# Serum lipid differences between older diabetic and non-diabetic men

Frozen serum collected around 2000–2001 from older men with diabetes was compared with serum from men with normal metabolic profiles. The diabetic men were selected for high body mass index, triglycerides and glucose and low HDL cholesterol, so differences may reflect obesity and dyslipidaemia as much as diabetes. Lipids were measured by reversed-phase LC-MS in positive ion mode.

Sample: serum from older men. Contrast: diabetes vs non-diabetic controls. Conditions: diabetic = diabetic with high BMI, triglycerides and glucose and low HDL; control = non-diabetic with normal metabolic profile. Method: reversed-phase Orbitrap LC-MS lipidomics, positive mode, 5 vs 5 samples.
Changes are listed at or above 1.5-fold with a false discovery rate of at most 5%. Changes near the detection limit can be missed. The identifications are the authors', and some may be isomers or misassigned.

Of 214 compounds compared, 37 were higher and 18 lower in “diabetic” than in “control”.

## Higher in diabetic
molecule	fold_change	consistent_replicates
TG 42:1	5.7-fold	5/5
TG 12:0_14:0_16:0	5.6-fold	5/5
TG 44:1	5.2-fold	5/5
TG 12:0_16:0_16:0 or TG 14:0_14:0_16:0	4.8-fold	5/5
TG 46:1	4.6-fold	5/5
TG 12:0_12:0_16:0 or TG 12:0_14:0_14:0	4.4-fold	5/5
DG 16:0_18:1	3.6-fold	5/5
TG 44:2	3.4-fold	5/5
TG 14:0_16:0_18:1 or TG 16:0_16:0_16:1	3.4-fold	5/5
DG 17:1_18:1	3.2-fold	5/5
DG 18:1_18:1	3.2-fold	5/5
DG 16:0_18:0	2.8-fold	5/5
TG 16:0_17:0_18:1	2.8-fold	5/5
TG 51:2	2.8-fold	5/5
DG 18:1_20:1	2.7-fold	5/5
TG 46:2	2.7-fold	5/5
TG 15:0_16:0_18:1	2.6-fold	5/5
TG 56:2	2.6-fold	5/5
TG 48:2	2.6-fold	5/5
TG 49:0	2.5-fold	5/5
DG 18:1_20:4	2.4-fold	5/5
PE 16:0/18:1	2.3-fold	5/5
TG 53:2	2.3-fold	5/5
DG 16:0_18:2	2.3-fold	5/5
TG 49:2	2.2-fold	5/5
TG 16:0_18:0_18:1	2.2-fold	5/5
TG 18:0_18:1_20:4	2.1-fold	5/5
TG 18:0_18:0_18:1	2.1-fold	5/5
TG 46:3	2-fold	5/5
TG 16:0_16:0_18:1	2-fold	5/5
MG 18:1	2-fold	5/5
Cer 18:0;O2/20:0	1.9-fold	5/5
TG 54:2	1.9-fold	5/5
DG 16:1_18:2	1.8-fold	5/5
TG 16:0_16:0_18:2 or TG 16:0_16:1_18:1	1.8-fold	5/5
DG 18:1_22:5	1.7-fold	5/5
TG 17:0_18:0_18:1	1.7-fold	5/5

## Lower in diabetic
molecule	fold_change	consistent_replicates
TG 16:0_18:0_18:0	6-fold	5/5
TG 54:0	3.1-fold	5/5
TG 16:0_16:0_18:0	3.1-fold	5/5
LPC 19:0	2.1-fold	5/5
LPC 18:2	2.1-fold	5/5
LPC 22:6	2.1-fold	5/5
LPC 18:3	2-fold	4/5
PC 18:2/18:2	1.9-fold	5/5
PC 18:1_22:6	1.9-fold	5/5
SM 18:2;O2/24:1	1.9-fold	5/5
LPC 20:0	1.8-fold	5/5
PC 18:2_19:0	1.8-fold	5/5
LPC 20:1	1.7-fold	5/5
LPC 18:1	1.7-fold	5/5
GalCer 18:1;O2/16:0	1.7-fold	5/5
LPC 22:0	1.6-fold	5/5
LPC 18:0	1.5-fold	5/5
PC 16:0/18:0	1.5-fold	5/5

Triacylglycerols, particularly shorter-chain species, and several diacylglycerols are higher in the diabetic group, in line with their selection for high triglycerides, although a few long saturated triacylglycerols are lower. Many lysophosphatidylcholines are lower, a pattern often reported in obesity and type 2 diabetes.